Ankle1 (Ankyrin repeat and LEM domain-containing protein 1), Mus musculus [A8VU90]

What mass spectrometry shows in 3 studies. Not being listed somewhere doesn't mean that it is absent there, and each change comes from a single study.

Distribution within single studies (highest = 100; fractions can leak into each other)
* fractions of 4T1 cells: blebbisomes 100, motile vesicles 61, 2800 g pellet 22, large extracellular vesicles 17

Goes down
* Ube2h conditional knockout (Vav1-Cre) vs wild type, in sorted blood reticulocytes of mice: 1.6x (n=3)
* Maea conditional knockout (Vav1-Cre) vs wild type, in sorted blood reticulocytes of mice: 1.7x (n=2)

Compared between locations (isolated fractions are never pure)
* big EVs vs small EVs, in Mus musculus 4T1 cells: quantified only in big EVs (n=3)
* MoVes vs small EVs, in extracellular vesicles from mouse 4T1 breast cancer cells: quantified only in MoVes (n=3)
* MoVes vs large EVs, in extracellular vesicles from mouse 4T1 breast cancer cells: 3x higher (n=3)